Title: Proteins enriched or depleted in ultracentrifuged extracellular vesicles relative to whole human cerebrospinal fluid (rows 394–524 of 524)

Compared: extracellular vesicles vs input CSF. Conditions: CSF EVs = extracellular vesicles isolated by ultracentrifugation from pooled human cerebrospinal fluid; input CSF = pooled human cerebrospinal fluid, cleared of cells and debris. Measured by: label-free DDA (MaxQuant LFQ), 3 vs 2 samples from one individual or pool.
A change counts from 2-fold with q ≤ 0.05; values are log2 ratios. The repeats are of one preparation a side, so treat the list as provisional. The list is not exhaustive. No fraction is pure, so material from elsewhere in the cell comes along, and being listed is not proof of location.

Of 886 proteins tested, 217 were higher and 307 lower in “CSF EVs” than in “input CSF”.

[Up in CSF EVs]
TGFBR3: +1.4, 3/3 agree; F2: +1.4, 3/3 agree; CFH: +1.4, 3/3 agree; H2AC14/H2AC12/H2AJ/…: +1.4, 3/3 agree; MASP1: +1.4, 3/3 agree; ST3GAL6: +1.4, 3/3 agree; VTN: +1.4, 3/3 agree; ACTB/ACTG1: +1.4, 3/3 agree; ACTC1/ACTG2/ACTA1/…: +1.4, 3/3 agree; NRXN2: +1.3, 3/3 agree; CPXM2: +1.3, 3/3 agree; MEGF8: +1.3, 3/3 agree; MINPP1: +1.3, 3/3 agree; COCH: +1.3, 3/3 agree; SLITRK4: +1.3, 3/3 agree; MYOC: +1.3, 3/3 agree; OAF: +1.2, 3/3 agree; SPON1: +1.2, 3/3 agree; KCTD12: +1.2, 3/3 agree; TCN2: +1.2, 3/3 agree; CFL1: +1.2, 3/3 agree; GPLD1: +1.2, 3/3 agree; QSOX2: +1.2, 3/3 agree; C9: +1.2, 3/3 agree; ITIH2: +1.2, 3/3 agree; QSOX1: +1.2, 3/3 agree; PCMT1: +1.2, 3/3 agree; TFPI: +1.2, 3/3 agree.
TGFBI: +1.2, 3/3 agree; TNXB: +1.2, 3/3 agree; LDHA: +1.2, 3/3 agree; ATRN: +1.1, 3/3 agree; CD14: +1.1, 3/3 agree; HSPG2: +1.1, 3/3 agree; WBP2: +1.1, 3/3 agree; GDI2: +1.1, 3/3 agree; FGL2: +1.1, 3/3 agree; MAN1A1: +1.1, 3/3 agree; EXTL2: +1.1, 3/3 agree; XYLT1: +1.1, 3/3 agree; CAMK2A: +1.1, 3/3 agree; COL6A1: +1.1, 3/3 agree; GSTM2: +1.1, 3/3 agree; HSP90B1: +1.1, 3/3 agree; THBS2: +1.1, 3/3 agree; VWA1: +1.0, 3/3 agree; PRDX1: +1.0, 3/3 agree; YWHAB: +1.0, 3/3 agree; COL18A1: +1.0, 3/3 agree; CAMK2B: +1.0, 3/3 agree; PKM: +1.0, 3/3 agree; APOE: +1.0, 3/3 agree.

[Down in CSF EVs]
IDS: -1.6, 3/3 agree; MAG: -1.6, 3/3 agree; EPHA4: -1.6, 3/3 agree; PTPRG: -1.6, 3/3 agree; IGSF21: -1.5, 3/3 agree; TPI1: -1.5, 3/3 agree; CST3: -1.5, 3/3 agree; APOA4: -1.5, 3/3 agree; HGFAC: -1.5, 3/3 agree; IGSF8: -1.5, 3/3 agree; BTD: -1.5, 3/3 agree; RGMA: -1.5, 3/3 agree; SERPING1: -1.5, 3/3 agree; NRN1: -1.5, 3/3 agree; KIT: -1.5, 2/2 agree; RBP4: -1.5, 3/3 agree; IGFBP5: -1.5, 2/2 agree; COTL1: -1.4, 3/3 agree; SCUBE2: -1.4, 3/3 agree; CNTN4: -1.4, 3/3 agree; PROCR: -1.4, 3/3 agree; SEZ6: -1.4, 3/3 agree; CNTN2: -1.4, 3/3 agree; PDIA3: -1.4, 3/3 agree; BCAM: -1.4, 3/3 agree; CTSB: -1.4, 3/3 agree; IGF2: -1.4, 3/3 agree; WFIKKN2: -1.4, 3/3 agree; RTN4R: -1.4, 3/3 agree; EPHA7: -1.4, 3/3 agree.
HABP2: -1.3, 3/3 agree; SEMA7A: -1.3, 3/3 agree; TF: -1.3, 3/3 agree; SIAE: -1.3, 3/3 agree; CFHR1: -1.3, 3/3 agree; GOT1: -1.3, 3/3 agree; NTNG1: -1.3, 3/3 agree; ICAM5: -1.3, 3/3 agree; CLSTN1: -1.3, 3/3 agree; BASP1: -1.3, 3/3 agree; JAM3: -1.2, 3/3 agree; AHSG: -1.2, 3/3 agree; RGMB: -1.2, 3/3 agree; PPIB: -1.2, 3/3 agree; NTRK3: -1.2, 3/3 agree; LUM: -1.2, 3/3 agree; DNER: -1.2, 3/3 agree; CANT1: -1.2, 3/3 agree; FABP3: -1.2, 3/3 agree; GGCT: -1.2, 2/2 agree; TIMP2: -1.2, 3/3 agree; IL6ST: -1.2, 3/3 agree; GNS: -1.2, 3/3 agree; NCAM2: -1.2, 3/3 agree; CPD: -1.2, 3/3 agree; VSIG4: -1.2, 3/3 agree; EFCAB14: -1.2, 3/3 agree; ALB: -1.2, 3/3 agree; VCAM1: -1.2, 3/3 agree; MST1: -1.1, 3/3 agree.
CD55: -1.1, 3/3 agree; NRCAM: -1.1, 3/3 agree; GALNT2: -1.1, 3/3 agree; NFASC: -1.1, 3/3 agree; FSTL1: -1.1, 3/3 agree; VASN: -1.1, 3/3 agree; PVR: -1.1, 2/2 agree; CFI: -1.1, 3/3 agree; NUTF2: -1.1, 3/3 agree; GPC1: -1.1, 3/3 agree; PPIC: -1.1, 3/3 agree; CD59: -1.1, 2/2 agree; TPP1: -1.1, 3/3 agree; SELENBP1: -1.1, 3/3 agree; ECM1: -1.0, 3/3 agree; BCAN: -1.0, 3/3 agree; PROC: -1.0, 3/3 agree; TALDO1: -1.0, 2/2 agree; PTPRZ1: -1.0, 3/3 agree.